== PC O-16:1_22:5 ==

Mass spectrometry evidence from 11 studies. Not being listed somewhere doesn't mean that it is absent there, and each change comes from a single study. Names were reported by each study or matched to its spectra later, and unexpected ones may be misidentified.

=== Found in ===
tongue (Homo sapiens) — 1 study
superior frontal grey matter (Homo sapiens) — 1 study
superior frontal white matter (Homo sapiens) — 1 study
superior parietal grey matter (Homo sapiens) — 1 study
superior parietal white matter (Homo sapiens) — 1 study
A375 cells (Homo sapiens) — 1 study
HCT116 spheroids (Homo sapiens) — 1 study
HT-29 spheroids (Homo sapiens) — 1 study
blood plasma (Homo sapiens) — 1 study
dorsolateral prefrontal cortex (Homo sapiens) — 1 study
testis (Mus musculus) — 1 study
heart (Mus musculus) — 1 study
cultured cells (Mycoplasma mycoides) — 1 study

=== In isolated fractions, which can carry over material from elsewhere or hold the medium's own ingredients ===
skeletal muscle, mitochondria (Mus musculus) — 1 study

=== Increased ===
human A375 melanoma cells; vemurafenib-resistant vs parental: 1.9× (n=4)
adipose tissue of wild-caught male Mozambique tilapia from Loskop Dam; pansteatitis vs healthy, in males: 4.3× (n=9)
human HCT 116 colorectal cancer spheroids; cerulenin (IC50, 48 h) vs control: 1.9× (n=5)

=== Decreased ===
blood plasma of adult human donors; diabetic kidney disease vs healthy control: 1.5× (n=15)
testis of 8-10 week old male C57BL/6J mice; Fads2 knockout vs wild type: 35× (n=3)